# Staphylococcus aureus Ribonucleoside-diphosphate reductase (SAUSA300_0716)

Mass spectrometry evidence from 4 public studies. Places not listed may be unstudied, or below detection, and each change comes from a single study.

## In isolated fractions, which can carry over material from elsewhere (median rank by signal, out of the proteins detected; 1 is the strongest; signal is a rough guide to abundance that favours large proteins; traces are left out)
• cultured cells, culture medium	rank 210 of 1400 (1 study)

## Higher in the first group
• cefazolin (16 µg/mL) vs untreated — Staphylococcus aureus USA300 JE2 cultures in BHI broth — 2.2× (n=3)
• growth in milk vs growth on bovine serum — Staphylococcus aureus JE2 (MRSA) cultures grown on agar — 2.6× (n=5)

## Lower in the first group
• 16 h vs 3 h of growth — cells of Staphylococcus aureus USA300 LAC grown in TSB — 1.8× (n=4)
• 6 h vs 3 h of growth — secreted proteins from Staphylococcus aureus USA300 LAC cultures grown in TSB — 6.1× (n=4)
• 16 h vs 3 h of growth — secreted proteins from Staphylococcus aureus USA300 LAC cultures grown in TSB — 3.2× (n=4)
• growth on bovine serum vs growth on BHI — Staphylococcus aureus JE2 (MRSA) cultures grown on agar — 2× (n=5)

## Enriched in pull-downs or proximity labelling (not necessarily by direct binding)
• PL11 probe enrichment vs DMSO — probe-labelled proteins enriched from live Staphylococcus aureus USA300 TnpdxS cells — 4.1× (n=3)